Title: Tb927.11.11210, paraflagellar rod component, putative, Trypanosoma brucei

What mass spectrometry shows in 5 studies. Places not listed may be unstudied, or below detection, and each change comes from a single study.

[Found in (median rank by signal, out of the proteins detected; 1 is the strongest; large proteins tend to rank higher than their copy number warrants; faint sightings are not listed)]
- bloodstream form; no. 1200 of 3900 (1 study)
- cultured cells; no. 1300 of 3700 (4 studies, 1100 to 1600)

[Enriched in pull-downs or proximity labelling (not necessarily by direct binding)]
- streptavidin pull-downs from Trypanosoma brucei bloodstream forms; CARP3-BirA* proximity labelling vs control: quantified only in CARP3-BirA* (n=3)